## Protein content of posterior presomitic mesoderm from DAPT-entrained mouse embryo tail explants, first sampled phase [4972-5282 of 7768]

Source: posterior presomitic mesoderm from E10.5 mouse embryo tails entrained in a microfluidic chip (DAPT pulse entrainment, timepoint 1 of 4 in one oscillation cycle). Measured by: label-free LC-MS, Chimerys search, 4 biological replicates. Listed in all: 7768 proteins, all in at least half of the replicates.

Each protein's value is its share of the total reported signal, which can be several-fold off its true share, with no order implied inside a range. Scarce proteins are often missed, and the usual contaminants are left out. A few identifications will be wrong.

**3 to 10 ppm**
- GTP-binding nuclear protein Ran (1700009N14Rik)
- Uncharacterized protein (1810009N02Rik)
- Putative uncharacterized protein (Acsl5)
- Acetyl-coenzyme A synthetase, cytoplasmic (Acss2)
- Amylo-1,6-glucosidase, 4-alpha-glucanotransferase (Agl)
- 1-acyl-sn-glycerol-3-phosphate acyltransferase (Agpat1)
- Axin interactor, dorsalization-associated protein (Aida)
- A-kinase anchor protein 1, mitochondrial (Akap1)
- Alstrom syndrome protein 1 homolog (Alms1)
- Activating molecule in BECN1-regulated autophagy protein 1 (Ambra1)
- Ankyrin-2 (Ank2)
- Ankyrin repeat domain-containing protein 11 (Ankrd11)
- Amyloid beta A4 precursor protein-binding family B member 1 (Apbb1)
- MICOS complex subunit Mic26 (Apoo)
- ADP-ribosylation factor-related protein 1 (Arfrp1)
- ADP-ribosylation factor-like protein 15 (Arl15)
- ADP-ribosylation factor-like protein 6-interacting protein 4 (Arl6ip4)
- PRA1 family protein 3 (Arl6ip5)
- Damage-control phosphatase ARMT1 (Armt1)
- Isoaspartyl peptidase/L-asparaginase (Asrgl1)
- Activating transcription factor 7, isoform CRA_a (Atf7)
- Ubiquitin-like protein ATG12 (Atg12)
- Atlastin-3 (Atl3)
- Calcium-transporting ATPase (Atp2b2)
- Methylglutaconyl-CoA hydratase, mitochondrial (Auh)
- Bcl-2 homologous antagonist/killer (Bak1)
- BRCA1-associated RING domain protein 1 (Bard1)
- Bcl-2-like protein 11 (Bcl2l11)
- Mitochondrial chaperone BCS1 (Bcs1l)
- Putative uncharacterized protein (Blzf1)
- BolA-like protein 3 (Bola3)
- BRCA1-associated protein (Brap)
- Breast cancer type 1 susceptibility protein homolog (Brca1)
- BRF1 homolog, subunit of RNA polymerase III transcription initiation factor IIIB (S. cerevisiae) (Brf1)
- Calcium/calmodulin-dependent protein kinase type II subunit delta (Camk2d)
- F-actin-uncapping protein LRRC16A (Carmil1)
- Coiled-coil domain-containing protein 134 (Ccdc134)
- Mitochondrial potassium channel (Ccdc51)
- Thyroid transcription factor 1-associated protein 26 (Ccdc59)
- Coiled-coil domain-containing protein 85C (Ccdc85c)
- Cyclin-A2 (Ccna2)
- Hsp90 co-chaperone Cdc37-like 1 (Cdc37l1)
- Centromere protein H (Cenph)
- Putative uncharacterized protein (Cep104)
- Centrosomal protein of 135 kDa (Cep135)
- Centrosomal protein 192 (Cep192)
- Choline kinase alpha (Chka)
- Chloride channel CLIC-like 1, isoform CRA_a (Clcc1)
- H(+)/Cl(-) exchange transporter 5 (Clcn5)
- Citramalyl-CoA lyase, mitochondrial (Clybl)
- Metal transporter CNNM3 (Cnnm3)
- Collectin-12 (Colec12)
- COMM domain-containing protein 4 (Commd4)
- COMM domain-containing protein 5 (Commd5)
- COMM domain-containing protein 6 (Commd6)
- Ubiquinone biosynthesis O-methyltransferase, mitochondrial (Coq3)
- Protein crumbs homolog 2 (Crb2)
- CBP80/20-dependent translation initiation factor (Ctif)
- Beta-catenin-interacting protein 1 (Ctnnbip1)
- CUE domain-containing protein 2 (Cuedc2)
- Protein CutA (Cuta)
- NADH-cytochrome b5 reductase 1 (Cyb5r1)
- Cytohesin-2 (Cyth2)
- DET1- and DDB1-associated protein 1 (Dda1)
- Receptor-like tyrosine kinase (Ddr1)
- ATP-dependent RNA helicase DDX55 (Ddx55)
- Protein DENND6A (Dennd6a)
- Derlin (Derl1)
- Dehydrogenase/reductase SDR family member 13 (Dhrs13)
- Dehydrogenase/reductase SDR family member 7B (Dhrs7b)
- DmX-like protein 1 (Dmxl1)
- DNA replication ATP-dependent helicase/nuclease DNA2 (Dna2)
- Dnajc5 protein (Dnajc5)
- Diphthine--ammonia ligase (Dph6)
- Dolichol-phosphate mannosyltransferase subunit 3 (Dpm3)
- D-aminoacyl-tRNA deacylase 2 (Dtd2)
- Probable E3 ubiquitin-protein ligase DTX2 (Dtx2)
- Dual specificity phosphatase 28 (Dusp28)
- ELL-associated factor 1 (Eaf1)
- Evolutionarily conserved-signaling intermediate in Toll pathway, mitochondrial (Ecsit)
- Ephrin B1, isoform CRA_a (Efnb1)
- Etoposide induced 2.4 mRNA (Ei24)
- ELMO domain-containing protein 2 (Elmod2)
- ER membrane protein complex subunit 3 (Emc3)
- Homeobox protein EMX2 (Emx2)
- Putative uncharacterized protein (Eno2)
- Epidermal growth factor receptor substrate 15 (Eps15)
- N-acetyltransferase ESCO2 (Esco2)
- Ecotropic viral integration site 5 protein (Evi5)
- Exocyst complex component 3-like 2 (Exoc3l2)
- Putative uncharacterized protein (Extl2)
- Eyes absent homolog (Eya3)
- Phenylalanine--tRNA ligase, mitochondrial (Fars2)
- F-box/LRR-repeat protein 20 (Fbxl20)
- F-box only protein 38 (Fbxo38)
- Ferrochelatase, mitochondrial (Fech)
- Protein fem-1 homolog B (Fem1b)
- Fidgetin (Fign)
- Formin-like protein 3 (Fmnl3)
- Forkhead box protein C2 (Foxc2)
- Friend virus susceptibility protein 1 (Fv1)
- Fzd7 protein (Fzd7)
- Gamma-aminobutyric acid receptor-associated protein-like 1 (Gabarapl1)
- Gag-pro-pol polyprotein (gag-pro-pol)
- Glutamyl-tRNA(Gln) amidotransferase subunit B, mitochondrial (Gatb)
- Gem-associated protein 7 (Gemin7)
- Gamma-glutamylcyclotransferase (Ggct)
- Putative uncharacterized protein (Gla)
- mRNA export factor GLE1 (Gle1)
- Glyceraldehyde-3-phosphate dehydrogenase (Gm3839)
- Glucocorticoid modulatory element-binding protein 2 (Gmeb2)
- MKIAA1645 protein (Gnb1l)
- Golgin subfamily A member 7 (Golga7)
- RAB6-interacting golgin (Gorab)
- G patch domain-containing protein 4 (Gpatch4)
- Glypican-2 (Gpc2)
- GPN-loop GTPase 3 (Gpn3)
- Protein-serine/threonine kinase (GRK6)
- GTP-binding protein 10 (Gtpbp10)
- H-2 class I histocompatibility antigen, D-B alpha chain (H2-D1)
- Hyaluronan and proteoglycan link protein 3 (Hapln3)
- Heme-binding protein 2 (Hebp2)
- Homeobox-containing protein 1 (Hmbox1)
- 3-hydroxy-3-methylglutaryl-coenzyme A reductase (Hmgcr)
- Heme oxygenase 1 (Hmox1)
- Homeobox protein Hox-B1 (Hoxb1)
- GTPase HRas (Hras)
- Heparan sulfate 2-O-sulfotransferase 1 (Hs2st1)
- 11-beta-hydroxysteroid dehydrogenase type 2 (Hsd11b2)
- Serine protease HTRA1 (Htra1)
- Putative uncharacterized protein (Impa2)
- IQ motif-containing GTPase-activating protein 3 (Iqgap3)
- Immunity-related GTPase family Q protein (Irgq)
- Integral membrane protein 2B (Itm2b)
- Protein jagged-1 (Jag1)
- Protein jagunal homolog 1 (Jagn1)
- Tyrosine-protein kinase (Jak1)
- JmjC domain-containing protein 8 (Jmjd8)
- Kinesin-like protein KIF1C (Kif1c)
- KxDL motif-containing protein 1 (Kxd1)
- Lethal(3)malignant brain tumor-like protein 3 (L3mbtl3)
- Protein Lines homolog 1 (Lins1)
- LIX1-like protein (Lix1l)
- Llph
- LIM and cysteine-rich domains 1 (Lmcd1)
- Volume-regulated anion channel subunit LRRC8A (Lrrc8a)
- Microtubule-associated protein RP/EB family member 3 (Mapre3)
- Meiosis regulator and mRNA stability factor 1 (Marf1)
- MAP3K12-binding inhibitory protein 1 (Mbip)
- MTOR-associated protein MEAK7 (Meak7)
- Mediator of RNA polymerase II transcription subunit 13 (Med13)
- Mediator of RNA polymerase II transcription subunit 16 (Med16)
- Mediator of RNA polymerase II transcription subunit 19 (Med19)
- Mediator of RNA polymerase II transcription subunit 31 (Med31)
- N(6)-adenosine-methyltransferase non-catalytic subunit METTL14 (Mettl14)
- Methyltransferase-like 26 (Mettl26)
- RNA-binding protein MEX3B (Mex3b)
- RNA-binding protein MEX3D (Mex3d)
- Mitochondrial genome maintenance exonuclease 1 (Mgme1)
- Protein MIS12 homolog (Mis12)
- Leukemia-associated protein MLLT1 (Mllt1)
- Corrinoid adenosyltransferase MMAB (Mmab)
- Homeobox gene HB9 (Mnx1)
- 2-acylglycerol O-acyltransferase 2 (Mogat2)
- Mannose-P-dolichol utilization defect 1 (Mpdu1)
- DNA-3-methyladenine glycosylase (Mpg)
- Large ribosomal subunit protein uL30m (Mrpl30)
- Large ribosomal subunit protein bL35m (Mrpl35)
- Methylenetetrahydrofolate reductase (Mthfr)
- Myotubularin-related protein 12 (Mtmr12)
- Myotubularin-related protein 3 (Mtmr3)
- N-alpha-acetyltransferase 38, NatC auxiliary subunit (Naa38)
- Neighbor of Brca1 gene 1 (Nbr1)
- Nuclear receptor coactivator 3 (Ncoa3)
- Nuclear receptor coactivator 6 (Ncoa6)
- Neurofibromin (Nf1)
- Nicotinamide-nucleotide adenylyltransferase (Nmnat1)
- Neurogenic locus notch homolog protein 3 (Notch3)
- Nuclear receptor subfamily 2 group F member 6 (Nr2f6)
- Cytosolic Fe-S cluster assembly factor NUBP1 (Nubp1)
- Outer dense fiber protein 2 (Odf2)
- Olfactomedin-like protein 3 (Olfml3)
- Optineurin (Optn)
- Origin recognition complex subunit 6 (Orc6)
- Oxysterol-binding protein-related protein 10 (Osbpl10)
- Osteoclast-stimulating factor 1 (Ostf1)
- Oxidation resistance protein 1 (Oxr1)
- PAN2-PAN3 deadenylation complex subunit Pan3 (Pan3)
- Putative uncharacterized protein (Pax3)
- Protocadherin-19 (Pcdh19)
- Programmed cell death protein 2-like (Pdcd2l)
- Putative uncharacterized protein (Pdcl)
- GPI inositol-deacylase (Pgap1)
- Glucose 1,6-bisphosphate synthase (Pgm2l1)
- Phosphatidylinositol 4-kinase type 2-alpha (Pi4k2a)
- Uncharacterized protein (Pi4ka)
- Phosphoinositide phospholipase C (Plcd1)
- Perilipin-2 (Plin2)
- Podocalyxin (Podxl)
- DNA-directed RNA polymerase III subunit RPC10 (Polr3k)
- Protein O-linked-mannose beta-1,4-N-acetylglucosaminyltransferase 2 (Pomgnt2)
- PR domain-containing 2, with ZNF domain (Prdm2)
- Putative protein arginine N-methyltransferase 9 (Prmt9)
- Tyrosine-protein phosphatase non-receptor type 14 (Ptpn14)
- Putative peptidyl-tRNA hydrolase PTRHD1 (Ptrhd1)
- 6-pyruvoyl tetrahydrobiopterin synthase (Pts)
- Pygopus 2 (Pygo2)
- UPF0688 protein C1orf174 homolog (Q80WR5)
- Uncharacterized protein C9orf85 homolog (Q9CQ90)
- UPF0449 protein C19orf25 homolog (Q9D7E4)
- MCG116026, isoform CRA_a (Rab9)
- Ras association domain-containing protein 2 (Rassf2)
- RNA-binding protein 38 (Rbm38)
- RecQ protein-like (Recql)
- Ras and Rab interactor 3 (Rin3)
- Putative uncharacterized protein (Riok3)
- RNA ligase 1 (Rlig1)
- Regulator of microtubule dynamics protein 1 (Rmdn1)
- Putative uncharacterized protein (Rnase4)
- Rho-related GTP-binding protein RhoE (Rnd3)
- E3 ubiquitin-protein ligase Rnf220 (Rnf220)
- RNA-binding region-containing protein 3 (Rnpc3)
- Reactive oxygen species modulator 1 (Romo1)
- 40S ribosomal protein S4 (Rps4l)
- Myotubularin-related protein 5 (Sbf1)
- Myotubularin-related protein 13 (Sbf2)
- Protein transport protein Sec61 subunit alpha isoform 2 (Sec61a2)
- Uncharacterized protein (Selenoo)
- Semaphorin-3E (Sema3e)
- Sentrin-specific protease 6 (Senp6)
- Selenide, water dikinase 2 (Sephs2)
- Septin-5 (Septin5)
- Probable helicase senataxin (Setx)
- Nucleotide exchange factor SIL1 (Sil1)
- Signal-regulatory protein alpha (Sirpa)
- Solute carrier family 12 member 4 (Slc12a4)
- Solute carrier family 25 member 51 (Slc25a51)
- Long-chain fatty acid transport protein 4 (Slc27a4)
- Zinc transporter 7 (Slc30a7)
- Survival motor neuron protein (Smn1)
- E3 ubiquitin-protein ligase SMURF2 (Smurf2)
- snRNA-activating protein complex subunit 4 (Snapc4)
- Sorting nexin-30 (Snx30)
- Ankyrin repeat domain-containing protein SOWAHC (Sowahc)
- Transcription factor Sp4 (Sp4)
- Mitochondrial inner membrane m-AAA protease component paraplegin (Spg7)
- Sterol regulatory element-binding protein 2 (Srebf2)
- Stimulator of interferon genes protein (Sting1)
- Steryl-sulfatase (Sts)
- Syntaxin-18 (Stx18)
- Syntaxin-4 (Stx4)
- Syntaxin-8 (Stx8)
- AI848100 protein (Suco)
- Sushi, von Willebrand factor type A, EGF and pentraxin domain-containing protein 1 (Svep1)
- Tyrosine-protein kinase SYK (Syk)
- Synaptojanin-1 (Synj1)
- TGF-beta-activated kinase 1 and MAP3K7-binding protein 2 (Tab2)
- Transcription initiation factor TFIID subunit 12 (Taf12)
- Transport and Golgi organization protein 6 homolog (Tango6)
- TBC1 domain family member 25 (Tbc1d25)
- Putative uncharacterized protein (Tbc1d5)
- Tissue-specific transcription factor S-II (Tcea3)
- CST complex subunit TEN1 (Ten1)
- MCG3705, isoform CRA_c (Tfdp1)
- Transforming growth factor-beta-induced protein ig-h3 (Tgfbi)
- Homeobox protein TGIF1 (Tgif1)
- Thrombospondin 1 (Thbs1)
- Mitochondrial import inner membrane translocase subunit Tim21 (Timm21)
- Serine/threonine-protein kinase tousled-like 1 (Tlk1)
- Tomoregulin-1 (Tmeff1)
- Transmembrane protein 119 (Tmem119)
- Transmembrane protein 14C (Tmem14c)
- Putative divalent cation/proton antiporter TMEM165 (Tmem165)
- Transmembrane protein 59 (Tmem59)
- Trinucleotide repeat-containing gene 6B protein (Tnrc6b)
- E3 ubiquitin-protein ligase Topors (Topors)
- Trafficking protein particle complex subunit 5 (Trappc5)
- Zinc finger protein RFP (Trim27)
- E3 ubiquitin-protein ligase TRIM41 (Trim41)
- Mitochondrial tRNA-specific 2-thiouridylase 1 (Trmu)
- Tetraspanin-14 (Tspan14)
- Testis-specific Y-encoded-like protein 1 (Tspyl1)
- Gamma-tubulin complex component (Tubgcp4)
- Dolichyl-diphosphooligosaccharide--protein glycosyltransferase subunit TUSC3 (Tusc3)
- Ubiquitin-conjugating enzyme E2 A (Ube2a)
- NEDD8-conjugating enzyme UBE2F (Ube2f)
- Ubiquitin-conjugating enzyme E2 T (Ube2t)
- Ubiquitin conjugation factor E4 A (Ube4a)
- Ubiquitin domain-containing protein 2 (Ubtd2)
- Ufm1-specific protease 2 (Ufsp2)
- Uracil-DNA glycosylase (Ung)
- Putative uncharacterized protein (Uros)
- USF1 protein (USF1)
- UDP-glucuronic acid decarboxylase 1 (Uxs1)
- Vitamin K epoxide reductase complex subunit 1-like protein 1 (Vkorc1l1)
- WASH complex subunit 4 (Washc4)
- Putative uncharacterized protein (Wbp2)
- WD repeat and FYVE domain-containing protein 3 (Wdfy3)
- WD repeat domain phosphoinositide-interacting protein 4 (Wdr45)
- WD repeat-containing protein 47 (Wdr47)
- WD repeat-containing protein 59 (Wdr59)
- Zinc finger CCHC domain-containing protein 7 (Zcchc7)
- Palmitoyltransferase ZDHHC13 (Zdhhc13)
- Zinc finger protein 51 (Zfp51)
- Zinc finger protein 518B (Zfp518b)
- Zinc finger protein 799 (Zfp799)
- Zinc finger protein 825 (Zfp825)
- Zinc finger X-chromosomal protein (Zfx)
- Zinc finger protein 503 (Znf503)
- Zinc finger protein 668 (Znf668)
- Zinc finger HIT domain-containing protein 2 (Znhit2)